# KMS1 – Vacuole membrane protein KMS1 in Arabidopsis thaliana [Q5XF36]

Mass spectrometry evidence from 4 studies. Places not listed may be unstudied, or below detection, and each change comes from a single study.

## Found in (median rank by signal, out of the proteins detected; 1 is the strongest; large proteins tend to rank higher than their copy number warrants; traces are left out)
root — #3400 of 7100 (2 studies, 3100 to 3700)
seed — #5100 of 7800 (1 study)

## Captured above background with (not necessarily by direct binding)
streptavidin pull-downs from roots of Arabidopsis thaliana seedlings fed biotin | CASP1-TurboID vs cytosolic TurboID | quantified only in CASP1-TurboID (n=3)
streptavidin pull-downs from roots of Arabidopsis thaliana seedlings fed biotin | CASP1-TurboID vs plasma membrane TurboID (SYP122) | quantified only in CASP1-TurboID (n=3)